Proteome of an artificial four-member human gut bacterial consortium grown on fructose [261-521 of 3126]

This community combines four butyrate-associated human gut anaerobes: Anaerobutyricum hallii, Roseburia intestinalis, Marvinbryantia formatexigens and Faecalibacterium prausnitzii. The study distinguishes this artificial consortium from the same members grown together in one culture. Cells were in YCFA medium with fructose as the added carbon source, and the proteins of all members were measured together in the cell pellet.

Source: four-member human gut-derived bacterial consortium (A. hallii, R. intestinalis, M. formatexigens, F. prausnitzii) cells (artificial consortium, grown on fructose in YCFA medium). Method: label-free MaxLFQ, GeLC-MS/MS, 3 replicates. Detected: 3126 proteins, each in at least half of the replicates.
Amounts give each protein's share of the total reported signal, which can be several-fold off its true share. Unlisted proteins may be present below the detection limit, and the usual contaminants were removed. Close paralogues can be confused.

• WP_096241211.1 (elongation factor Tu) from Anaerobutyricum hallii [0.064%]
• WP_006858687.1 (transketolase family protein) from Roseburia intestinalis [0.064%]
• WP_035395069.1 (C69 family dipeptidase) from Faecalibacterium prausnitzii [0.064%]
• WP_006855761.1 (chemotaxis protein CheV) from Roseburia intestinalis [0.064%]
• EET60120.1 (ribosomal protein S5) from Marvinbryantia formatexigens [0.064%]
• WP_006857384.1 (pyridoxal 5'-phosphate synthase lyase subunit PdxS) [0.063%]
• CS3B02G186100.1 [0.063%]
• WP_005932328.1 (glycogen/starch/alpha-glucan phosphorylase) from Faecalibacterium prausnitzii [0.063%]
• WP_044998452.1 (phosphate/phosphite/phosphonate ABC transporter substrate-binding protein) from Roseburia intestinalis [0.063%]
• WP_082241348.1 (glucose-1-phosphate adenylyltransferase) from Roseburia intestinalis [0.062%]
• WP_096239574.1 (bifunctional 4-hydroxy-3-methylbut-2-enyl diphosphate reductase/30S ribosomal protein S1) from Anaerobutyricum hallii [0.062%]
• EET58101.1 (hypothetical protein BRYFOR_09947) from Marvinbryantia formatexigens [0.061%]
• WP_005933450.1 (zinc-ribbon domain-containing protein) from Faecalibacterium prausnitzii [0.061%]
• WP_005933531.1 (hypothetical protein) from Faecalibacterium prausnitzii [0.061%]
• WP_035394824.1 (adenylosuccinate synthase) from Faecalibacterium prausnitzii [0.061%]
• WP_097771893.1 (translational GTPase TypA) from Faecalibacterium prausnitzii [0.061%]
• WP_006856247.1 (TerD family protein) [0.061%]
• WP_015560436.1 (4Fe-4S binding protein) from Roseburia intestinalis [0.06%]
• WP_005933847.1 (DAK2 domain-containing protein) from Faecalibacterium prausnitzii [0.06%]
• WP_006855677.1 (peptidylprolyl isomerase) from Roseburia intestinalis [0.059%]
• WP_097771144.1 (6-phosphofructokinase) from Faecalibacterium prausnitzii [0.059%]
• EET58978.1 (30S ribosomal protein S13) from Marvinbryantia formatexigens [0.058%]
• WP_015519990.1 (50S ribosomal protein L2) from Roseburia intestinalis [0.058%]
• EET60610.1 (putative UTP--hexose-1-phosphate uridylyltransferase) from Marvinbryantia formatexigens [0.058%]
• EET60019.1 (ribosomal protein L7/L12) from Marvinbryantia formatexigens [0.058%]
• WP_006858738.1 (aspartate-semialdehyde dehydrogenase) from Roseburia intestinalis [0.058%]
• WP_015560093.1 (30S ribosomal protein S10) [0.058%]
• WP_006858036.1 (RnfABCDGE type electron transport complex subunit G) [0.058%]
• WP_005928825.1 (glycoside hydrolase family 2 protein) from Faecalibacterium prausnitzii [0.058%]
• WP_005930390.1 (1-phosphofructokinase) from Faecalibacterium prausnitzii [0.057%]
• WP_005928997.1 (trigger factor) from Faecalibacterium prausnitzii [0.057%]
• WP_035394752.1 (30S ribosomal protein S16) from Faecalibacterium prausnitzii [0.057%]
• WP_006858416.1 (30S ribosomal protein S20) [0.056%]
• WP_035394787.1 (acyl--CoA ligase) from Faecalibacterium prausnitzii [0.056%]
• WP_006855297.1 (acetyl-CoA carboxylase carboxyl transferase subunit) from Roseburia intestinalis [0.055%]
• WP_055195091.1 (sugar ABC transporter substrate-binding protein) from Roseburia intestinalis [0.055%]
• WP_005928879.1 (argininosuccinate synthase) from Faecalibacterium prausnitzii [0.055%]
• WP_006856248.1 (TerD family protein) from Roseburia intestinalis [0.055%]
• WP_006857854.1 (50S ribosomal protein L18) [0.054%]
• WP_006856151.1 (adenylosuccinate synthase) from Roseburia intestinalis [0.054%]
• WP_005936494.1 (dTDP-4-dehydrorhamnose reductase) from Faecalibacterium prausnitzii [0.054%]
• WP_006859607.1 (glycoside hydrolase family 43 protein) [0.054%]
• WP_005932353.1 (rod shape-determining protein) from Faecalibacterium prausnitzii [0.053%]
• WP_005930299.1 (glucose-1-phosphate adenylyltransferase subunit GlgD) from Faecalibacterium prausnitzii [0.053%]
• EET62838.1 (ABC transporter, solute-binding protein) from Marvinbryantia formatexigens [0.053%]
• WP_005935313.1 (3-hydroxyacyl-ACP dehydratase FabZ) from Faecalibacterium prausnitzii [0.053%]
• WP_099357254.1 (dipeptidase B) from Faecalibacterium prausnitzii [0.053%]
• WP_021906452.1 (electron transfer flavoprotein subunit beta/FixA family protein) from Anaerobutyricum hallii [0.053%]
• WP_006855728.1 (50S ribosomal protein L11) [0.053%]
• WP_005930302.1 (glucose-1-phosphate adenylyltransferase) from Faecalibacterium prausnitzii [0.053%]
• WP_005935141.1 (hypothetical protein) from Faecalibacterium prausnitzii [0.052%]
• WP_005347549.1 (50S ribosomal protein L18) [0.052%]
• WP_006857916.1 (lactonase family protein) from Roseburia intestinalis [0.052%]
• WP_005933515.1 (30S ribosomal protein S18) from Faecalibacterium prausnitzii [0.052%]
• WP_005932253.1 (Tat pathway signal sequence) from Faecalibacterium prausnitzii [0.052%]
• WP_005932368.1 (methylglyoxal synthase) from Faecalibacterium prausnitzii [0.052%]
• WP_006857866.1 (50S ribosomal protein L23) [0.052%]
• WP_005934972.1 (pyruvate formate lyase-activating protein) from Faecalibacterium prausnitzii [0.051%]
• WP_005930560.1 (DNA-directed RNA polymerase subunit beta') from Faecalibacterium prausnitzii [0.051%]
• WP_005933513.1 (single-stranded DNA-binding protein) from Faecalibacterium prausnitzii [0.051%]
• WP_006855634.1 (sugar ABC transporter ATP-binding protein) from Roseburia intestinalis [0.051%]
• EET62364.1 (chaperonin GroEL) from Marvinbryantia formatexigens [0.05%]
• WP_015520458.1 (polymer-forming cytoskeletal protein) from Roseburia intestinalis [0.05%]
• WP_005933510.1 (30S ribosomal protein S6) from Faecalibacterium prausnitzii [0.05%]
• EET59724.1 (phosphate/phosphite/phosphonate ABC transporter, periplasmic binding protein) from Marvinbryantia formatexigens [0.05%]
• WP_006857616.1 (hypothetical protein) from Roseburia intestinalis [0.05%]
• WP_006859049.1 (DNA-directed RNA polymerase subunit beta) from Roseburia intestinalis [0.049%]
• EET58470.1 (ABC transporter, ATP-binding protein) from Marvinbryantia formatexigens [0.049%]
• WP_035394469.1 (extracellular solute-binding protein) from Faecalibacterium prausnitzii [0.049%]
• WP_006856027.1 (fibronectin type III domain-containing protein) from Roseburia intestinalis [0.049%]
• WP_005934832.1 (glycoside hydrolase family 32 protein) from Faecalibacterium prausnitzii [0.049%]
• WP_096241089.1 (50S ribosomal protein L7/L12) [0.049%]
• WP_005936441.1 (glutamine--tRNA ligase/YqeY domain fusion protein) from Faecalibacterium prausnitzii [0.049%]
• WP_006856630.1 (carbohydrate kinase) from Roseburia intestinalis [0.048%]
• EET58975.1 (DNA-directed RNA polymerase, alpha subunit) from Marvinbryantia formatexigens [0.048%]
• WP_015559362.1 (hypothetical protein) from Roseburia intestinalis [0.048%]
• WP_006856976.1 (IMP dehydrogenase) from Roseburia intestinalis [0.048%]
• WP_005931478.1 (glucuronate isomerase) from Faecalibacterium prausnitzii [0.048%]
• WP_005934653.1 (diguanylate cyclase) from Faecalibacterium prausnitzii [0.048%]
• WP_005932217.1 (CdaR family transcriptional regulator) from Faecalibacterium prausnitzii [0.048%]
• EET60117.1 (ribosomal protein S8) from Marvinbryantia formatexigens [0.048%]
• WP_005930161.1 (UDP-N-acetylglucosamine diphosphorylase) from Faecalibacterium prausnitzii [0.048%]
• WP_005934830.1 (GTP-binding protein) from Faecalibacterium prausnitzii [0.047%]
• WP_006855233.1 (aminopeptidase) from Roseburia intestinalis [0.047%]
• CS2A02G067000.1 [0.047%]
• CS7A02G501000.1.cds1 [0.047%]
• WP_015520692.1 (RpiB/LacA/LacB family sugar-phosphate isomerase) from Roseburia intestinalis [0.046%]
• WP_005929284.1 (Sapep family Mn(2+)-dependent dipeptidase) from Faecalibacterium prausnitzii [0.046%]
• EET59800.1 (ABC transporter, solute-binding protein) from Marvinbryantia formatexigens [0.046%]
• WP_006859056.1 (30S ribosomal protein S7) from Roseburia intestinalis [0.046%]
• WP_035394642.1 (NTP transferase domain-containing protein) from Faecalibacterium prausnitzii [0.046%]
• WP_006856759.1 (FprA family A-type flavoprotein) from Roseburia intestinalis [0.046%]
• WP_005932252.1 (ATP-binding cassette domain-containing protein) from Faecalibacterium prausnitzii [0.046%]
• WP_006856799.1 (ABC transporter substrate-binding protein) from Roseburia intestinalis [0.046%]
• WP_005934224.1 (preprotein translocase subunit YajC) from Faecalibacterium prausnitzii [0.046%]
• WP_022113042.1 (transcription termination/antitermination protein NusA) from Roseburia intestinalis [0.045%]
• EET60105.1 (ribosomal protein L23) from Marvinbryantia formatexigens [0.045%]
• WP_005934904.1 (50S ribosomal protein L30) [0.045%]
• WP_099357311.1 (FMN-binding protein) from Faecalibacterium prausnitzii [0.045%]
• WP_006857849.1 (adenylate kinase) from Roseburia intestinalis [0.045%]
• WP_006859048.1 (DNA-directed RNA polymerase subunit beta') from Roseburia intestinalis [0.045%]
• WP_035393983.1 (hypothetical protein) from Faecalibacterium prausnitzii [0.045%]
• EET60710.1 (BMC domain protein) from Marvinbryantia formatexigens [0.044%]
• WP_021906453.1 (acyl-CoA dehydrogenase) [0.044%]
• WP_006855234.1 (HPr(Ser) kinase/phosphatase) from Roseburia intestinalis [0.044%]
• WP_005929477.1 (6-phospho-beta-glucosidase) from Faecalibacterium prausnitzii [0.044%]
• WP_005929185.1 (serine--tRNA ligase) from Faecalibacterium prausnitzii [0.044%]
• CS4A02G226900.2 [0.044%, found in 2 of 3]
• WP_006856624.1 (carbohydrate ABC transporter permease) from Roseburia intestinalis [0.044%]
• WP_006857741.1 (protein jag) [0.044%]
• WP_006855678.1 (serine--tRNA ligase) from Roseburia intestinalis [0.044%]
• EET61673.1 (corrinoid/iron-sulfur protein small subunit) from Marvinbryantia formatexigens [0.043%]
• WP_015520447.1 (chemotaxis protein CheA) from Roseburia intestinalis [0.043%]
• EET58229.1 (basic membrane protein) from Marvinbryantia formatexigens [0.043%]
• WP_006856887.1 (ROK family glucokinase) from Roseburia intestinalis [0.043%]
• WP_099357179.1 (DivIVA domain-containing protein) from Faecalibacterium prausnitzii [0.043%]
• WP_005933076.1 (peptidase T) from Faecalibacterium prausnitzii [0.043%]
• EET60018.1 (ribosomal protein L10) from Marvinbryantia formatexigens [0.043%]
• WP_015560481.1 (polyribonucleotide nucleotidyltransferase) from Roseburia intestinalis [0.043%]
• WP_005935297.1 (acetyl-CoA carboxylase carboxyltransferase subunit beta) from Faecalibacterium prausnitzii [0.042%]
• WP_015521979.1 (rod shape-determining protein) from Roseburia intestinalis [0.042%]
• WP_005934836.1 (sugar ABC transporter permease) from Faecalibacterium prausnitzii [0.042%]
• EET61671.1 (pterin binding enzyme) from Marvinbryantia formatexigens [0.042%]
• WP_005930542.1 (glutamine-hydrolyzing GMP synthase) from Faecalibacterium prausnitzii [0.042%]
• WP_005931401.1 (mannonate dehydratase) from Faecalibacterium prausnitzii [0.042%]
• WP_005928700.1 (PTS transporter subunit EIIC) from Faecalibacterium prausnitzii [0.042%]
• WP_006857198.1 (O-acetylhomoserine aminocarboxypropyltransferase/cysteine synthase) from Roseburia intestinalis [0.042%]
• WP_006857392.1 (cobalt chelatase) from Roseburia intestinalis [0.042%]
• WP_134523148.1 (sugar ABC transporter substrate-binding protein) from Roseburia intestinalis [0.042%]
• WP_006858099.1 (fructose-6-phosphate aldolase) from Roseburia intestinalis [0.041%]
• WP_006856616.1 (single-stranded DNA-binding protein) [0.041%]
• WP_005932647.1 (50S ribosomal protein L28) [0.041%]
• EET62644.1 (ABC transporter, solute-binding protein) from Marvinbryantia formatexigens [0.041%]
• WP_035393334.1 (phosphoribosylaminoimidazolesuccinocarboxamide synthase) from Faecalibacterium prausnitzii [0.041%]
• WP_044998444.1 (beta-ketoacyl-ACP synthase II) from Roseburia intestinalis [0.041%]
• WP_006857859.1 (50S ribosomal protein L14) [0.041%]
• WP_006857765.1 (amino acid ABC transporter ATP-binding protein) from Roseburia intestinalis [0.04%]
• WP_005934878.1 (RidA family protein) from Faecalibacterium prausnitzii [0.04%]
• WP_006855146.1 (glutamine-hydrolyzing GMP synthase) from Roseburia intestinalis [0.04%]
• WP_005935370.1 (lysine--tRNA ligase) from Faecalibacterium prausnitzii [0.04%]
• WP_006858406.1 (argininosuccinate synthase) from Roseburia intestinalis [0.04%]
• EET61950.1 (translation elongation factor Ts) from Marvinbryantia formatexigens [0.04%]
• WP_006858140.1 (cold-shock protein) from Roseburia intestinalis [0.04%]
• CS2B02G436700.1.cds1 [0.04%]
• WP_005934646.1 (twin-arginine translocase TatA/TatE family subunit) from Faecalibacterium prausnitzii [0.039%]
• WP_096241090.1 (50S ribosomal protein L10) from Anaerobutyricum hallii [0.039%]
• WP_005934206.1 (ACT domain-containing protein) from Faecalibacterium prausnitzii [0.039%]
• WP_005933386.1 (adenine phosphoribosyltransferase) from Faecalibacterium prausnitzii [0.039%]
• WP_006858225.1 (branched-chain amino acid aminotransferase) from Roseburia intestinalis [0.039%]
• WP_099357205.1 (1-deoxy-D-xylulose-5-phosphate reductoisomerase) from Faecalibacterium prausnitzii [0.039%]
• WP_021907063.1 (propanediol utilization microcompartment protein PduB) [0.039%]
• WP_005929020.1 (hypothetical protein) from Faecalibacterium prausnitzii [0.039%]
• WP_015559808.1 (orotate phosphoribosyltransferase) [0.039%]
• WP_005343419.1 (3-hydroxybutyryl-CoA dehydrogenase) [0.039%]
• WP_006858124.1 (fucose isomerase) from Roseburia intestinalis [0.038%]
• WP_005929348.1 (ketol-acid reductoisomerase) from Faecalibacterium prausnitzii [0.038%]
• WP_006858926.1 (methyl-accepting chemotaxis protein) from Roseburia intestinalis [0.038%]
• WP_005931925.1 (ferredoxin-like protein) from Faecalibacterium prausnitzii [0.038%, found in 2 of 3]
• WP_005934915.1 (30S ribosomal protein S19) [0.038%]
• WP_005935367.1 (transcription elongation factor GreA) from Faecalibacterium prausnitzii [0.038%]
• WP_005929278.1 (dihydroorotase) from Faecalibacterium prausnitzii [0.038%]
• WP_006857472.1 (chemotaxis protein CheW) [0.038%]
• EET61468.1 (methylglyoxal synthase) from Marvinbryantia formatexigens [0.038%]
• WP_005929264.1 (HU family DNA-binding protein) from Faecalibacterium prausnitzii [0.038%]
• WP_005935305.1 (nitronate monooxygenase) from Faecalibacterium prausnitzii [0.038%]
• WP_005931014.1 (cytidine deaminase) from Faecalibacterium prausnitzii [0.038%]
• EET61196.1 (galactose/glucose-binding lipoprotein) from Marvinbryantia formatexigens [0.037%]
• WP_006856177.1 (bacteriohemerythrin) from Roseburia intestinalis [0.037%]
• WP_015560524.1 (YebC/PmpR family DNA-binding transcriptional regulator) from Roseburia intestinalis [0.037%]
• WP_005933408.1 (phospho-sugar mutase) from Faecalibacterium prausnitzii [0.037%]
• WP_006858218.1 (ATP-dependent Clp endopeptidase proteolytic subunit ClpP) [0.037%]
• WP_006857845.1 (30S ribosomal protein S11) [0.037%]
• WP_035393397.1 (DegV family protein) from Faecalibacterium prausnitzii [0.036%]
• WP_006856969.1 (HlyD family efflux transporter periplasmic adaptor subunit) from Roseburia intestinalis [0.036%]
• WP_096240195.1 (pyruvate, phosphate dikinase) [0.036%]
• WP_006857668.1 (septum site-determining protein MinD) from Roseburia intestinalis [0.036%]
• WP_005931845.1 (hypoxanthine phosphoribosyltransferase) from Faecalibacterium prausnitzii [0.036%]
• WP_021906758.1 (NADH peroxidase) [0.036%]
• WP_044998866.1 (dTDP-glucose 4,6-dehydratase) from Roseburia intestinalis [0.035%]
• EET61665.1 (L-lactate dehydrogenase) from Marvinbryantia formatexigens [0.035%]
• WP_006856155.1 (methylglyoxal synthase) from Roseburia intestinalis [0.035%]
• WP_006858403.1 (aspartate aminotransferase family protein) from Roseburia intestinalis [0.035%]
• WP_005934829.1 (outer membrane insertion C- signal) from Faecalibacterium prausnitzii [0.035%]
• WP_015561561.1 (6-phosphofructokinase) from Roseburia intestinalis [0.034%]
• WP_005933459.1 (HU family DNA-binding protein) from Faecalibacterium prausnitzii [0.034%]
• EET59606.1 (receptor family ligand-binding protein) from Marvinbryantia formatexigens [0.034%]
• WP_005932249.1 (ABC transporter ATP-binding protein) from Faecalibacterium prausnitzii [0.034%]
• WP_006857316.1 (butyryl-CoA:acetate CoA-transferase) from Roseburia intestinalis [0.034%]
• EET59939.1 (pyruvate, phosphate dikinase) from Marvinbryantia formatexigens [0.034%]
• WP_006857503.1 (GTP-sensing pleiotropic transcriptional regulator CodY) from Roseburia intestinalis [0.033%]
• WP_005930099.1 (cysteine--tRNA ligase) from Faecalibacterium prausnitzii [0.033%]
• WP_005932968.1 (saccharopine dehydrogenase family protein) from Faecalibacterium prausnitzii [0.033%]
• WP_005934520.1 (Fe-S cluster assembly scaffold protein NifU) from Faecalibacterium prausnitzii [0.033%]
• WP_005932951.1 (ribosome biogenesis GTPase Der) from Faecalibacterium prausnitzii [0.033%]
• WP_005931205.1 (arginine--tRNA ligase) from Faecalibacterium prausnitzii [0.033%]
• WP_099357345.1 (SDR family oxidoreductase) from Faecalibacterium prausnitzii [0.033%, found in 2 of 3]
• EET62789.1 (ABC transporter, solute-binding protein) from Marvinbryantia formatexigens [0.033%]
• WP_096238951.1 (enoyl-CoA hydratase) from Anaerobutyricum hallii [0.033%]
• WP_035393384.1 (flavodoxin family protein) from Faecalibacterium prausnitzii [0.033%]
• WP_006855808.1 (dihydroorotate dehydrogenase) from Roseburia intestinalis [0.033%]
• WP_005932613.1 (bifunctional metallophosphatase/5'-nucleotidase) from Faecalibacterium prausnitzii [0.033%]
• WP_006857939.1 (LL-diaminopimelate aminotransferase) from Roseburia intestinalis [0.033%]
• WP_035394052.1 (radical SAM protein) from Faecalibacterium prausnitzii [0.032%]
• EET60715.1 (ethanolamine ammonia-lyase, large subunit) from Marvinbryantia formatexigens [0.032%]
• WP_022113002.1 (xanthine phosphoribosyltransferase) from Roseburia intestinalis [0.032%]
• WP_006855301.1 (ACP S-malonyltransferase) from Roseburia intestinalis [0.032%]
• WP_006856279.1 (glucose-1-phosphate adenylyltransferase subunit GlgD) [0.032%]
• WP_005932892.1 (leucine--tRNA ligase) from Faecalibacterium prausnitzii [0.032%]
• WP_005933700.1 (Asp23/Gls24 family envelope stress response protein) from Faecalibacterium prausnitzii [0.032%]
• WP_006855226.1 (glutamine synthetase) from Roseburia intestinalis [0.032%]
• WP_005930275.1 (F0F1 ATP synthase subunit B) from Faecalibacterium prausnitzii [0.032%]
• WP_097771886.1 (glutamine synthetase type III) from Faecalibacterium prausnitzii [0.032%]
• WP_044998455.1 (PTS transporter subunit EIIA) from Roseburia intestinalis [0.032%]
• WP_006858907.1 (ribosome recycling factor) from Roseburia intestinalis [0.031%]
• WP_082210798.1 (recombinase RecA) from Faecalibacterium prausnitzii [0.031%]
• WP_005928846.1 (glycoside hydrolase family 3 protein) from Faecalibacterium prausnitzii [0.031%]
• WP_005934620.1 (YggS family pyridoxal phosphate-dependent enzyme) from Faecalibacterium prausnitzii [0.031%]
• WP_006857647.1 (Asp23/Gls24 family envelope stress response protein) [0.031%]
• WP_035394610.1 (glutamate--tRNA ligase) from Faecalibacterium prausnitzii [0.031%]
• WP_082241340.1 (glycogen/starch/alpha-glucan phosphorylase) from Roseburia intestinalis [0.031%]
• WP_096240224.1 (GGGtGRT protein) [0.031%]
• WP_005934650.1 (DJ-1/PfpI family protein) from Faecalibacterium prausnitzii [0.031%]
• WP_005929308.1 ((d)CMP kinase) from Faecalibacterium prausnitzii [0.031%]
• WP_005928513.1 (dipeptide epimerase) from Faecalibacterium prausnitzii [0.031%]
• WP_006856644.1 (glucose-1-phosphate cytidylyltransferase) from Roseburia intestinalis [0.031%]
• WP_021907837.1 (30S ribosomal protein S5) [0.031%]
• WP_005350609.1 (triose-phosphate isomerase) [0.031%]
• WP_097771118.1 (tyrosine--tRNA ligase) from Faecalibacterium prausnitzii [0.031%]
• WP_005931440.1 (gluconate 5-dehydrogenase) from Faecalibacterium prausnitzii [0.03%]
• WP_005931526.1 (toxic anion resistance protein) from Faecalibacterium prausnitzii [0.03%]
• WP_005347537.1 (50S ribosomal protein L14) [0.03%]
• WP_096241303.1 (propanediol/glycerol family dehydratase large subunit) from Anaerobutyricum hallii [0.03%]
• WP_035393744.1 (NAD(P)-dependent glycerol-3-phosphate dehydrogenase) from Faecalibacterium prausnitzii [0.03%]
• EET58968.1 (translation elongation factor G) from Marvinbryantia formatexigens [0.03%]
• EET58650.1 (branched-chain amino acid ABC transporter, permease protein) from Marvinbryantia formatexigens [0.03%]
• WP_006856124.1 (cell division protein FtsZ) from Roseburia intestinalis [0.03%]
• WP_005932707.1 (UDP-N-acetylmuramoyl-L-alanine--D-glutamate ligase) from Faecalibacterium prausnitzii [0.03%]
• WP_006856192.1 (amidohydrolase) from Roseburia intestinalis [0.03%]
• WP_006855790.1 (histidine--tRNA ligase) from Roseburia intestinalis [0.03%]
• WP_050762810.1 (threonine--tRNA ligase) from Faecalibacterium prausnitzii [0.03%]
• WP_006856367.1 (50S ribosomal protein L13) from Roseburia intestinalis [0.03%]
• EET60713.1 (BMC domain protein) from Marvinbryantia formatexigens [0.029%]
• WP_044999254.1 (diaminopimelate epimerase) from Roseburia intestinalis [0.029%]
• WP_005935606.1 (Lrp/AsnC family transcriptional regulator) [0.029%]
• WP_035393570.1 (UTP--glucose-1-phosphate uridylyltransferase) from Faecalibacterium prausnitzii [0.029%]
• WP_006855877.1 (LCP family protein) from Roseburia intestinalis [0.029%]
• WP_006856310.1 (HU family DNA-binding protein) [0.029%]
• WP_006856382.1 (fibronectin type III domain protein) from Roseburia intestinalis [0.029%]
• WP_005934429.1 (N-acetylneuraminate lyase) from Faecalibacterium prausnitzii [0.029%]
• WP_006857452.1 (methyl-accepting chemotaxis protein) from Roseburia intestinalis [0.029%]
• WP_006855938.1 (ABC transporter permease subunit) from Roseburia intestinalis [0.029%]
• WP_099357217.1 (ABC transporter permease) from Faecalibacterium prausnitzii [0.029%]
• WP_006858929.1 (50S ribosomal protein L20) [0.029%]
• WP_006855334.1 (lysine--tRNA ligase) from Roseburia intestinalis [0.029%]
• WP_006856643.1 (lipopolysaccharide biosynthesis protein RfbH) from Roseburia intestinalis [0.029%]
• EET62369.1 (putative IMP dehydrogenase) from Marvinbryantia formatexigens [0.029%]
• WP_006858535.1 (50S ribosomal protein L19) [0.029%]
• WP_005930411.1 (peptide chain release factor 2) from Faecalibacterium prausnitzii [0.029%]
• WP_006858302.1 (formate--tetrahydrofolate ligase) from Roseburia intestinalis [0.029%]
• WP_035393990.1 (inosine monophosphate cyclohydrolase) from Faecalibacterium prausnitzii [0.029%]
• WP_006856183.1 (lactate utilization protein) [0.029%]